**Liprin-alpha-4 (PPFIA4) in Homo sapiens**

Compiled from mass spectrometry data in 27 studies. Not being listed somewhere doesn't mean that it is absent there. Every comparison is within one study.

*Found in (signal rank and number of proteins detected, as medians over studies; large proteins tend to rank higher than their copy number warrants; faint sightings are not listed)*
prefrontal cortex  no. 1400 of 8500 (1 study)
perirhinal cortex  no. 1200 of 4900 (1 study)
CA1 region of hippocampus  no. 1400 of 5300 (1 study)
temporal lobe  no. 1500 of 3800 (1 study)
cerebellum  no. 1600 of 3800 (3 studies, 1600 to 2000)
temporal cortex  no. 1800 of 4800 (2 studies, 1200 to 2500)
entorhinal cortex  no. 1800 of 4800 (1 study)
hippocampus  no. 1900 of 4700 (2 studies, 1700 to 2000)
occipital cortex  no. 1800 of 3800 (1 study)
parietal cortex  no. 1900 of 3700 (1 study)
middle temporal gyrus  no. 1800 of 3200 (1 study)
sensorimotor cortex  no. 2000 of 3200 (1 study)
medulla oblongata  no. 2000 of 2900 (1 study)
frontal cortex  no. 2300 of 3700 (3 studies, 2000 to 4600)
cerebral cortex  no. 2900 of 5500 (2 studies, 2700 to 3100)
aortic smooth muscle cells  no. 2900 of 5300 (1 study)
dentate gyrus  no. 2800 of 4900 (1 study)
colorectal cancer organoids  no. 3300 of 6400 (1 study)
white matter  no. 3700 of 6900 (1 study)
brain  no. 4300 of 6300 (1 study)
SNU-423 cells  no. 4400 of 6600 (1 study)
lymphoma cell lines  no. 5900 of 9100 (1 study)
iPSC-derived cardiomyocytes  no. 7500 of 11000 (1 study)

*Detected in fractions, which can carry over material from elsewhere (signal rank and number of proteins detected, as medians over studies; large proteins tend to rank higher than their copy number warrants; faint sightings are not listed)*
angular gyrus, sarkosyl-insoluble fraction  no. 1700 of 7500 (1 study)

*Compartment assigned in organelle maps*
nucleus  iNeurons

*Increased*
iPSC 201B7 vs parental dermal fibroblasts, in human induced pluripotent stem cells 201B7 vs human dermal fibroblasts HDF1388 in culture: quantified only in iPSC (n=3)
day 3 of neuronal differentiation vs undifferentiated iPSCs, in human KOLF2.1J iPSCs differentiated into neurons in culture: 2.7-fold (n=5)
day 7 of neuronal differentiation vs undifferentiated iPSCs, in human KOLF2.1J iPSCs differentiated into neurons in culture: 13-fold (n=5)
differentiation day 1 (24 h) vs proliferating myoblasts (day -1), in immortalized human KM155C25 skeletal muscle satellite cells: 1.6-fold (n=3)
differentiation day 2 (48 h) vs proliferating myoblasts (day -1), in immortalized human KM155C25 skeletal muscle satellite cells: 2.1-fold (n=3)
differentiation day 3 (72 h) vs proliferating myoblasts (day -1), in immortalized human KM155C25 skeletal muscle satellite cells: 2.7-fold (n=3)
differentiation day 4 (96 h) vs proliferating myoblasts (day -1), in immortalized human KM155C25 skeletal muscle satellite cells: 3.4-fold (n=3)

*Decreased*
SARS-CoV-2 infection vs mock, in primary human brain astrocytes cultured from healthy cortical tissue: 1.5-fold (n=3)
HIV-1 and SARS-CoV-2 co-infection vs mock, in primary human brain astrocytes cultured from healthy cortical tissue: 1.5-fold (n=3)
semantic dementia vs non-demented controls, in laser-microdissected grey matter of temporal cortex from human post-mortem brain: 1.6-fold (n=22)

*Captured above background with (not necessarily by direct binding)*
LNA phosphorothioate SSO pull-down vs beads alone, in streptavidin bead pull-downs from lysates of differentiated human KM571 muscle cells: quantified only in LNA SSO (n=3)
2'MOE phosphorothioate SSO pull-down vs beads alone, in streptavidin bead pull-downs from lysates of differentiated human KM571 muscle cells: quantified only in 2'MOE SSO (n=3)

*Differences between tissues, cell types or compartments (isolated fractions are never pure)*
type II vs type I fibers, before training, in Homo sapiens skeletal muscle: 1.6-fold lower (n=12)